Escherichia coli erfK (Probable L,D-transpeptidase ErfK/SrfK) [P39176]

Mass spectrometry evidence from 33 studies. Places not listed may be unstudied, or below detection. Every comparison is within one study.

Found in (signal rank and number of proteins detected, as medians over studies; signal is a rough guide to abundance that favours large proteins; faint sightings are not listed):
biofilm: no. 930 of 2100 (2 studies, 860 to 990)
cultured cells (Escherichia coli with Escherichia phage hildybeyeler): no. 1000 of 2400 (1 study)
cultured cells: no. 970 of 1900 (25 studies, middle half 700 to 1200)
cultured cells (Escherichia coli with Escherichia virus T7): no. 1700 of 2700 (1 study)

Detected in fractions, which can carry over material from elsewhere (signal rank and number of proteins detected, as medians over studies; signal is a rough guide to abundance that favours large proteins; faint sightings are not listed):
cultured cells, soluble fraction: no. 380 of 2100 (1 study)
cultured cells, insoluble fraction: no. 490 of 2200 (1 study)

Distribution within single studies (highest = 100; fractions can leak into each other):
fractions of cultured cells: membrane vesicles, gradient fraction 10 100, membrane vesicles 99, membrane vesicles, gradient fraction 8 94, membrane vesicles, gradient fraction 11 79, down to membrane vesicles, gradient fraction 3 23

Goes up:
fur deletion vs wild type, anaerobic growth [uropathogenic Escherichia coli CFT073 cells grown in MOPS glucose minimal medium]: 1.5x (n=3)
early stationary phase vs exponential phase [Escherichia coli K-12 DH5α cells grown in M9LB medium]: 1.4x (n=3)
argR deletion vs wild type, both in glucose plus L-arginine [Escherichia coli BW25113 cells grown in M9 minimal medium]: 1.9x (n=3)
argR deletion vs wild type, both in glucose plus casamino acids [Escherichia coli BW25113 cells grown in M9 minimal medium]: 1.8x (n=3)
strain LY177 vs strain BW25113, both in glucose [Escherichia coli cells grown in M9 minimal medium]: 1.5x (n=3)
Resc4 expression vs natural metC expression [soluble fraction of E. coli delta metC cells grown in minimal medium to stationary phase]: 1.5x (n=3)
tsp deletion vs wild type [Escherichia coli K-12 MG1655 cells in late stationary phase LB culture]: 2.1x (n=3)

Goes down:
nanopillar surface NW-850-5 vs smooth titanium control surface [Escherichia coli K12 cells recovered from titanium discs after 24 h]: 2.1x (n=3)
90 min outgrowth vs stationary phase (0 min) [Escherichia coli K-12 cells growing in LB]: 1.9x (n=2)
exponential phase vs lag phase [Escherichia coli K-12 DH5α cells grown in M9LB medium]: 1.5x (n=3)
hfq deletion vs wild type [Escherichia coli K-12 MG1655 cells grown in Gutnick minimal medium and nitrogen-starved for 24 h]: 1.6x (n=3)
tusA deletion vs wild type [Escherichia coli BW25113 cells grown anaerobically in LB with nitrate]: 1.8x (n=3)
evolved K4Me2 vs K4e parental strain, during mevalonate production [engineered formatotrophic Escherichia coli K4 strains carrying the mevalonate pathway plasmid]: 4.4x (n=4)
glucose plus casamino acids vs glucose only, wild type [Escherichia coli BW25113 cells grown in M9 minimal medium]: 2x (n=3)
glucose plus casamino acids vs glucose only, strain LY177 [Escherichia coli cells grown in M9 minimal medium]: 2.6x (n=3)